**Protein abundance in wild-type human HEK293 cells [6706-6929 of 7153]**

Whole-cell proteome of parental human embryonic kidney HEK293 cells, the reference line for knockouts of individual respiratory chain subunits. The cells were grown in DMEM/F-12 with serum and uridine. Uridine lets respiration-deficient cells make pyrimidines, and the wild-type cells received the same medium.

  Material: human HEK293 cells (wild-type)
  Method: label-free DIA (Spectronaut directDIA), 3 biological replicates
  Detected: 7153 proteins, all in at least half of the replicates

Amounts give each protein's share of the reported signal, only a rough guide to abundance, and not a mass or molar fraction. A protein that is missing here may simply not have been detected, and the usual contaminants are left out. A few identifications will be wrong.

  ITFG2 (KICSTOR complex protein ITFG2) [Q969R8] | 4 ppm
  CUL9 (Cullin-9) [Q8IWT3] | 4 ppm, found in 2 of 3
  MSANTD7 (Myb/SANT-like DNA-binding domain-containing protein 7) [A0A1W2PQ72] | 4 ppm
  TRIM3 (Tripartite motif-containing protein 3) [O75382] | 4 ppm, found in 2 of 3
  LHFPL2 (LHFPL tetraspan subfamily member 2 protein) [Q6ZUX7] | 4 ppm
  AGMAT (Guanidino acid hydrolase, mitochondrial) [Q9BSE5] | 4 ppm, found in 2 of 3
  KAT14 (Cysteine-rich protein 2-binding protein) [Q9H8E8] | 4 ppm, found in 2 of 3
  TMEM147 (BOS complex subunit TMEM147) [Q9BVK8] | 4 ppm
  PDE4D (3',5'-cyclic-AMP phosphodiesterase 4D) [Q08499] | 4 ppm, found in 2 of 3
  USP32 (Ubiquitin carboxyl-terminal hydrolase 32) [Q8NFA0] | 4 ppm
  KRIT1 (Krev interaction trapped protein 1) [O00522] | 4 ppm
  PIAS1 (E3 SUMO-protein ligase PIAS1) [O75925] | 4 ppm
  MRTFB (Myocardin-related transcription factor B) [Q9ULH7] | 4 ppm
  DYRK1B (Dual specificity tyrosine-phosphorylation-regulated kinase 1B) [Q9Y463] | 4 ppm
  ATG4A (Cysteine protease ATG4A) [Q8WYN0] | 4 ppm, found in 2 of 3
  NAA38 (N-alpha-acetyltransferase 38, NatC auxiliary subunit) [Q9BRA0] | 4 ppm
  PJA1 (E3 ubiquitin-protein ligase Praja-1) [Q8NG27] | 4 ppm
  CINP (Cyclin-dependent kinase 2-interacting protein) [Q9BW66] | 3.9 ppm
  ZNHIT1 (Zinc finger HIT domain-containing protein 1) [O43257] | 3.9 ppm
  POLR3H (DNA-directed RNA polymerase III subunit RPC8) [Q9Y535] | 3.9 ppm, found in 2 of 3
  ZNF580 (Zinc finger protein 580) [Q9UK33] | 3.9 ppm, found in 2 of 3
  FAM174A (Membrane protein FAM174A) [Q8TBP5] | 3.9 ppm
  CPT1A (Carnitine O-palmitoyltransferase 1, liver isoform) [P50416] | 3.9 ppm, found in 2 of 3
  LRP4 (Low-density lipoprotein receptor-related protein 4) [O75096] | 3.9 ppm
  HIGD2A (HIG1 domain family member 2A, mitochondrial) [Q9BW72] | 3.9 ppm
  PLEKHG3 (Pleckstrin homology domain-containing family G member 3) [A1L390] | 3.9 ppm
  FOXP4 (Forkhead box protein P4) [Q8IVH2] | 3.9 ppm
  HOXD13 (Homeobox protein Hox-D13) [P35453] | 3.9 ppm, found in 2 of 3
  CHML (Rab proteins geranylgeranyltransferase component A 2) [P26374] | 3.9 ppm
  CMIP (C-Maf-inducing protein) [Q8IY22] | 3.9 ppm, found in 2 of 3
  BDP1 (Transcription factor TFIIIB component B'' homolog) [A6H8Y1] | 3.9 ppm, found in 2 of 3
  USP20 (Ubiquitin carboxyl-terminal hydrolase 20) [Q9Y2K6] | 3.9 ppm, found in 2 of 3
  POU3F3 (POU domain, class 3, transcription factor 3) [P20264] | 3.9 ppm
  PIGM (GPI alpha-1,4-mannosyltransferase I, catalytic subunit) [Q9H3S5] | 3.9 ppm, found in 2 of 3
  TBC1D1 (TBC1 domain family member 1) [Q86TI0] | 3.9 ppm
  C1orf50 (Uncharacterized protein C1orf50) [Q9BV19] | 3.8 ppm, found in 2 of 3
  ARHGEF16 (Rho guanine nucleotide exchange factor 16) [Q5VV41] | 3.8 ppm, found in 2 of 3
  ARHGEF10 (Rho guanine nucleotide exchange factor 10) [O15013] | 3.8 ppm
  ICE1 (Little elongation complex subunit 1) [Q9Y2F5] | 3.8 ppm
  H1-6 (Histone H1t) [P22492] | 3.8 ppm
  ADCY9 (Adenylate cyclase type 9) [O60503] | 3.8 ppm
  TNKS (Poly [ADP-ribose] polymerase tankyrase-1) [O95271] | 3.8 ppm, found in 2 of 3
  LIN54 (Protein lin-54 homolog) [Q6MZP7] | 3.8 ppm, found in 2 of 3
  RNF138 (E3 ubiquitin-protein ligase RNF138) [Q8WVD3] | 3.8 ppm
  GDPGP1 (GDP-D-glucose phosphorylase 1) [Q6ZNW5] | 3.8 ppm
  RAPGEF6 (Rap guanine nucleotide exchange factor 6) [Q8TEU7] | 3.8 ppm
  SIPA1L2 (Signal-induced proliferation-associated 1-like protein 2) [Q9P2F8] | 3.8 ppm
  ZFAND5 (AN1-type zinc finger protein 5) [O76080] | 3.8 ppm, found in 2 of 3
  TMEM161A (Transmembrane protein 161A) [Q9NX61] | 3.8 ppm
  IFT57 (Intraflagellar transport protein 57 homolog) [Q9NWB7] | 3.8 ppm, found in 2 of 3
  TANK (TRAF family member-associated NF-kappa-B activator) [Q92844] | 3.8 ppm
  FKBPL (FK506-binding protein-like) [Q9UIM3] | 3.8 ppm
  HABP4 (Intracellular hyaluronan-binding protein 4) [Q5JVS0] | 3.8 ppm
  CEP128 (Centrosomal protein of 128 kDa) [Q6ZU80] | 3.8 ppm
  FCSK (L-fucose kinase) [Q8N0W3] | 3.8 ppm, found in 2 of 3
  FAM83H (Protein FAM83H) [Q6ZRV2] | 3.8 ppm
  ARSK (Arylsulfatase K) [Q6UWY0] | 3.7 ppm
  CAMSAP2 (Calmodulin-regulated spectrin-associated protein 2) [Q08AD1] | 3.7 ppm
  SYT1 (Synaptotagmin-1) [P21579] | 3.7 ppm, found in 2 of 3
  NDEL1 (Nuclear distribution protein nudE-like 1) [Q9GZM8] | 3.7 ppm, found in 2 of 3
  FPGT (Fucose-1-phosphate guanylyltransferase) [O14772] | 3.7 ppm, found in 2 of 3
  GRID1 (Glutamate receptor ionotropic, delta-1) [Q9ULK0] | 3.7 ppm
  NAV1 (Neuron navigator 1) [Q8NEY1] | 3.7 ppm
  CCDC71L (Coiled-coil domain-containing protein 71L) [Q8N9Z2] | 3.7 ppm, found in 2 of 3
  CREB5 (Cyclic AMP-responsive element-binding protein 5) [Q02930] | 3.7 ppm
  AGFG2 (Arf-GAP domain and FG repeat-containing protein 2) [O95081] | 3.7 ppm
  SYTL4 (Synaptotagmin-like protein 4) [Q96C24] | 3.7 ppm, found in 2 of 3
  LOX (Protein-lysine 6-oxidase) [P28300] | 3.7 ppm
  SAV1 (Protein salvador homolog 1) [Q9H4B6] | 3.7 ppm
  PEX13 (Peroxisomal membrane protein PEX13) [Q92968] | 3.7 ppm
  TEDC1 (Tubulin epsilon and delta complex protein 1) [Q86SX3] | 3.7 ppm, found in 2 of 3
  HTD2 (Hydroxyacyl-thioester dehydratase type 2, mitochondrial) [P86397] | 3.7 ppm, found in 2 of 3
  PICK1 (PRKCA-binding protein) [Q9NRD5] | 3.7 ppm
  MIEF2 (Mitochondrial dynamics protein MID49) [Q96C03] | 3.7 ppm, found in 2 of 3
  WIPF3 (WAS/WASL-interacting protein family member 3) [A6NGB9] | 3.6 ppm, found in 2 of 3
  BNIP3L (BCL2/adenovirus E1B 19 kDa protein-interacting protein 3-like) [O60238] | 3.6 ppm
  ARHGAP27 (Rho GTPase-activating protein 27) [Q6ZUM4] | 3.6 ppm
  STARD4 (StAR-related lipid transfer protein 4) [Q96DR4] | 3.6 ppm, found in 2 of 3
  ROBO2 (Roundabout homolog 2) [Q9HCK4] | 3.6 ppm, found in 2 of 3
  SAYSD1 (SAYSvFN domain-containing protein 1) [Q9NPB0] | 3.6 ppm, found in 2 of 3
  SLC12A6 (Solute carrier family 12 member 6) [Q9UHW9] | 3.6 ppm
  USP12/USP46 (Ubiquitin carboxyl-terminal hydrolase 12) [O75317] | 3.6 ppm
  CPQ (Carboxypeptidase Q) [Q9Y646] | 3.6 ppm, found in 2 of 3
  SMPD1 (Sphingomyelin phosphodiesterase) [P17405] | 3.6 ppm
  ZBTB48 (Zinc finger and BTB domain-containing protein 48) [P10074] | 3.6 ppm, found in 2 of 3
  TRAPPC6A (Trafficking protein particle complex subunit 6A) [O75865] | 3.6 ppm
  KANSL1 (KAT8 regulatory NSL complex subunit 1) [Q7Z3B3] | 3.6 ppm
  SFN (14-3-3 protein sigma) [P31947] | 3.6 ppm, found in 2 of 3
  TDRD7 (Tudor domain-containing protein 7) [Q8NHU6] | 3.6 ppm, found in 2 of 3
  INO80B (INO80 complex subunit B) [Q9C086] | 3.6 ppm
  ARHGAP12 (Rho GTPase-activating protein 12) [Q8IWW6] | 3.6 ppm
  CCDC14 (Coiled-coil domain-containing protein 14) [Q49A88] | 3.6 ppm, found in 2 of 3
  TRMT13 (tRNA:m(4)X modification enzyme TRM13 homolog) [Q9NUP7] | 3.6 ppm, found in 2 of 3
  MELTF (Melanotransferrin) [P08582] | 3.6 ppm
  REXO1 (RNA exonuclease 1 homolog) [Q8N1G1] | 3.5 ppm, found in 2 of 3
  SPTB (Spectrin beta chain, erythrocytic) [P11277] | 3.5 ppm
  TCTN3 (Tectonic-3) [Q6NUS6] | 3.5 ppm, found in 2 of 3
  EPHX2 (Bifunctional epoxide hydrolase 2) [P34913] | 3.5 ppm
  KLRG2 (Killer cell lectin-like receptor subfamily G member 2) [A4D1S0] | 3.5 ppm, found in 2 of 3
  TACC2 (Transforming acidic coiled-coil-containing protein 2) [O95359] | 3.5 ppm
  TTPAL (Alpha-tocopherol transfer protein-like) [Q9BTX7] | 3.5 ppm
  PHF21A (PHD finger protein 21A) [Q96BD5] | 3.5 ppm
  MAP3K6 (Mitogen-activated protein kinase kinase kinase 6) [O95382] | 3.5 ppm
  SS18L2 (SS18-like protein 2) [Q9UHA2] | 3.5 ppm
  FAM221A (Protein FAM221A) [A4D161] | 3.5 ppm, found in 2 of 3
  EBAG9 (Receptor-binding cancer antigen expressed on SiSo cells) [O00559] | 3.5 ppm
  GALNT11 (Polypeptide N-acetylgalactosaminyltransferase 11) [Q8NCW6] | 3.5 ppm, found in 2 of 3
  KANK2 (KN motif and ankyrin repeat domain-containing protein 2) [Q63ZY3] | 3.5 ppm
  FLYWCH1 (FLYWCH-type zinc finger-containing protein 1) [Q4VC44] | 3.5 ppm, found in 2 of 3
  SMIM13 (Small integral membrane protein 13) [P0DJ93] | 3.5 ppm
  ALS2 (Alsin) [Q96Q42] | 3.5 ppm
  POMT1 (Protein O-mannosyl-transferase 1) [Q9Y6A1] | 3.5 ppm
  RALGPS2 (Ras-specific guanine nucleotide-releasing factor RalGPS2) [Q86X27] | 3.5 ppm
  ZEB1 (Zinc finger E-box-binding homeobox 1) [P37275] | 3.4 ppm
  ZNF420 (Zinc finger protein 420) [Q8TAQ5] | 3.4 ppm
  TCEAL3 (Transcription elongation factor A protein-like 3) [Q969E4] | 3.4 ppm
  GUCY1B1 (Guanylate cyclase soluble subunit beta-1) [Q02153] | 3.4 ppm
  FHIP1B (FHF complex subunit HOOK-interacting protein 1B) [Q8N612] | 3.4 ppm, found in 2 of 3
  RERE (Arginine-glutamic acid dipeptide repeats protein) [Q9P2R6] | 3.4 ppm, found in 2 of 3
  NCOA3 (Nuclear receptor coactivator 3) [Q9Y6Q9] | 3.4 ppm
  KANSL2 (KAT8 regulatory NSL complex subunit 2) [Q9H9L4] | 3.4 ppm
  NAGPA (N-acetylglucosamine-1-phosphodiester alpha-N-acetylglucosaminidase) [Q9UK23] | 3.4 ppm, found in 2 of 3
  RASA2 (Ras GTPase-activating protein 2) [Q15283] | 3.4 ppm
  EOGT (EGF domain-specific O-linked N-acetylglucosamine transferase) [Q5NDL2] | 3.4 ppm
  DOCK4 (Dedicator of cytokinesis protein 4) [Q8N1I0] | 3.4 ppm
  ZNF691 (Zinc finger protein 691) [Q5VV52] | 3.3 ppm, found in 2 of 3
  HIGD1A (HIG1 domain family member 1A, mitochondrial) [Q9Y241] | 3.3 ppm, found in 2 of 3
  GPSM2 (G-protein-signaling modulator 2) [P81274] | 3.3 ppm, found in 2 of 3
  CEP290 (Centrosomal protein of 290 kDa) [O15078] | 3.3 ppm
  SEMA4B (Semaphorin-4B) [Q9NPR2] | 3.3 ppm
  HERPUD2 (Homocysteine-responsive endoplasmic reticulum-resident ubiquitin-like domain member 2 protein) [Q9BSE4] | 3.3 ppm
  NIN (Ninein) [Q8N4C6] | 3.3 ppm, found in 2 of 3
  MAN1B1 (Endoplasmic reticulum mannosyl-oligosaccharide 1,2-alpha-mannosidase) [Q9UKM7] | 3.3 ppm
  PGR (Progesterone receptor) [P06401] | 3.3 ppm, found in 2 of 3
  PTOV1 (Prostate tumor-overexpressed gene 1 protein) [Q86YD1] | 3.3 ppm
  KIF13B (Kinesin-like protein KIF13B) [Q9NQT8] | 3.3 ppm
  MARF1 (Meiosis regulator and mRNA stability factor 1) [Q9Y4F3] | 3.3 ppm
  DNM1 (Dynamin-1) [Q05193] | 3.3 ppm
  ARHGAP11A (Rho GTPase-activating protein 11A) [Q6P4F7] | 3.3 ppm, found in 2 of 3
  PHF1 (PHD finger protein 1) [O43189] | 3.3 ppm, found in 2 of 3
  CEP170B (Centrosomal protein of 170 kDa protein B) [Q9Y4F5] | 3.3 ppm
  PLAGL2 (Zinc finger protein PLAGL2) [Q9UPG8] | 3.3 ppm
  EPHA3 (Ephrin type-A receptor 3) [P29320] | 3.3 ppm, found in 2 of 3
  TRAPPC10 (Trafficking protein particle complex subunit 10) [P48553] | 3.3 ppm
  HLA-E (HLA class I histocompatibility antigen, alpha chain E) [P13747] | 3.3 ppm, found in 2 of 3
  RAD54L2 (Helicase ARIP4) [Q9Y4B4] | 3.2 ppm
  GIGYF1 (GRB10-interacting GYF protein 1) [O75420] | 3.2 ppm
  PCSK6 (Proprotein convertase subtilisin/kexin type 6) [P29122] | 3.2 ppm, found in 2 of 3
  GPAM (Glycerol-3-phosphate acyltransferase 1, mitochondrial) [Q9HCL2] | 3.2 ppm
  OTUD3 (OTU domain-containing protein 3) [Q5T2D3] | 3.2 ppm, found in 2 of 3
  ETV6 (Transcription factor ETV6) [P41212] | 3.2 ppm, found in 2 of 3
  ACYP2 (Acylphosphatase-2) [P14621] | 3.2 ppm
  PRELID3B (PRELI domain containing protein 3B) [Q9Y3B1] | 3.2 ppm
  ZNF646 (Zinc finger protein 646) [O15015] | 3.2 ppm
  DAAM1 (Disheveled-associated activator of morphogenesis 1) [Q9Y4D1] | 3.2 ppm, found in 2 of 3
  UBXN2A (UBX domain-containing protein 2A) [P68543] | 3.2 ppm, found in 2 of 3
  BRCA2 (Breast cancer type 2 susceptibility protein) [P51587] | 3.2 ppm
  THEM4 (Acyl-coenzyme A thioesterase THEM4) [Q5T1C6] | 3.2 ppm
  INPP5A (Inositol polyphosphate-5-phosphatase A) [Q14642] | 3.2 ppm
  KANSL3 (KAT8 regulatory NSL complex subunit 3) [Q9P2N6] | 3.2 ppm
  RAB43 (Ras-related protein Rab-43) [Q86YS6] | 3.2 ppm, found in 2 of 3
  ELOVL2 (Very long chain fatty acid elongase 2) [Q9NXB9] | 3.2 ppm
  TCEANC2 (Transcription elongation factor A N-terminal and central domain-containing protein 2) [Q96MN5] | 3.2 ppm, found in 2 of 3
  MAFK (Transcription factor MafK) [O60675] | 3.2 ppm, found in 2 of 3
  TFDP3 (Transcription factor Dp family member 3) [Q5H9I0] | 3.2 ppm
  FLNC (Filamin-C) [Q14315] | 3.2 ppm
  LARP6 (La-related protein 6) [Q9BRS8] | 3.2 ppm
  UBE2E3 (Ubiquitin-conjugating enzyme E2 E3) [Q969T4] | 3.1 ppm
  TRIM47 (E3 ubiquitin-protein ligase TRIM47) [Q96LD4] | 3.1 ppm, found in 2 of 3
  CCDC8 (Coiled-coil domain-containing protein 8) [Q9H0W5] | 3.1 ppm
  SIK3 (Serine/threonine-protein kinase SIK3) [Q9Y2K2] | 3.1 ppm
  GNPTAB (N-acetylglucosamine-1-phosphotransferase subunits alpha/beta) [Q3T906] | 3.1 ppm
  LAMA3 (Laminin subunit alpha-3) [Q16787] | 3.1 ppm
  PLEKHA8 (Pleckstrin homology domain-containing family A member 8) [Q96JA3] | 3.1 ppm
  SKA2 (Spindle and kinetochore-associated protein 2) [Q8WVK7] | 3.1 ppm
  ZNF460 (Zinc finger protein 460) [Q14592] | 3.1 ppm
  FOXF2 (Forkhead box protein F2) [Q12947] | 3.1 ppm, found in 2 of 3
  GALK2 (N-acetylgalactosamine kinase) [Q01415] | 3.1 ppm
  SPRY1 (Protein sprouty homolog 1) [O43609] | 3.1 ppm
  AP4M1 (AP-4 complex subunit mu-1) [O00189] | 3.1 ppm
  PNPLA8 (Calcium-independent phospholipase A2-gamma) [Q9NP80] | 3.1 ppm, found in 2 of 3
  BACH1 (Transcription regulator protein BACH1) [O14867] | 3.1 ppm, found in 2 of 3
  AGTPBP1 (Cytosolic carboxypeptidase 1) [Q9UPW5] | 3.1 ppm
  LMBRD2 (G-protein coupled receptor-associated protein LMBRD2) [Q68DH5] | 3.1 ppm, found in 2 of 3
  EML3 (Echinoderm microtubule-associated protein-like 3) [Q32P44] | 3.1 ppm, found in 2 of 3
  HUS1 (Checkpoint protein HUS1) [O60921] | 3.1 ppm, found in 2 of 3
  IFT20 (Intraflagellar transport protein 20 homolog) [Q8IY31] | 3 ppm, found in 2 of 3
  DCAF15 (DDB1- and CUL4-associated factor 15) [Q66K64] | 3 ppm
  RMDN2 (Regulator of microtubule dynamics protein 2) [Q96LZ7] | 3 ppm
  RUNX1 (Runt-related transcription factor 1) [Q01196] | 3 ppm, found in 2 of 3
  ARMH3 (Armadillo-like helical domain-containing protein 3) [Q5T2E6] | 3 ppm, found in 2 of 3
  SGK3 (Serine/threonine-protein kinase Sgk3) [Q96BR1] | 3 ppm, found in 2 of 3
  KIF16B (Kinesin-like protein KIF16B) [Q96L93] | 3 ppm
  ATP13A2 (Polyamine-transporting ATPase 13A2) [Q9NQ11] | 3 ppm, found in 2 of 3
  RUNDC1 (RUN domain-containing protein 1) [Q96C34] | 3 ppm, found in 2 of 3
  CYBRD1 (Plasma membrane ascorbate-dependent reductase CYBRD1) [Q53TN4] | 2.9 ppm, found in 2 of 3
  RADIL (Ras-associating and dilute domain-containing protein) [Q96JH8] | 2.9 ppm, found in 2 of 3
  ARHGEF5 (Rho guanine nucleotide exchange factor 5) [Q12774] | 2.9 ppm
  LRP1 (Prolow-density lipoprotein receptor-related protein 1) [Q07954] | 2.9 ppm
  FRMD5 (FERM domain-containing protein 5) [Q7Z6J6] | 2.9 ppm, found in 2 of 3
  EPHB2 (Ephrin type-B receptor 2) [P29323] | 2.9 ppm, found in 2 of 3
  LSM11 (U7 snRNA-associated Sm-like protein LSm11) [P83369] | 2.9 ppm, found in 2 of 3
  MDFIC (MyoD family inhibitor domain-containing protein) [Q9P1T7] | 2.9 ppm
  FMN2 (Formin-2) [Q9NZ56] | 2.9 ppm
  KIAA1217 (Sickle tail protein homolog) [Q5T5P2] | 2.9 ppm
  MEX3B (RNA-binding protein MEX3B) [Q6ZN04] | 2.9 ppm, found in 2 of 3
  TANC2 (Protein TANC2) [Q9HCD6] | 2.9 ppm
  ABCA3 (Phospholipid-transporting ATPase ABCA3) [Q99758] | 2.8 ppm, found in 2 of 3
  ERF (ETS domain-containing transcription factor ERF) [P50548] | 2.8 ppm
  CEP112 (Centrosomal protein of 112 kDa) [Q8N8E3] | 2.8 ppm
  KPTN (KICSTOR complex protein kaptin) [Q9Y664] | 2.8 ppm, found in 2 of 3
  PPFIA3 (Liprin-alpha-3) [O75145] | 2.8 ppm, found in 2 of 3
  MAGED1 (Melanoma-associated antigen D1) [Q9Y5V3] | 2.8 ppm
  TAFAZZIN (Tafazzin) [Q16635] | 2.8 ppm
  C9orf72 (Guanine nucleotide exchange factor C9orf72) [Q96LT7] | 2.8 ppm, found in 2 of 3
  IFT46 (Intraflagellar transport protein 46 homolog) [Q9NQC8] | 2.8 ppm
  ARRB1 (Beta-arrestin-1) [P49407] | 2.8 ppm
  CEP63 (Centrosomal protein of 63 kDa) [Q96MT8] | 2.7 ppm
  DENND6A (Protein DENND6A) [Q8IWF6] | 2.7 ppm, found in 2 of 3
  MNT (Max-binding protein MNT) [Q99583] | 2.7 ppm
  E2F3 (Transcription factor E2F3) [O00716] | 2.7 ppm
  CENPN (Centromere protein N) [Q96H22] | 2.7 ppm
  ELF1 (ETS-related transcription factor Elf-1) [P32519] | 2.7 ppm
  NFX1 (Transcriptional repressor NF-X1) [Q12986] | 2.7 ppm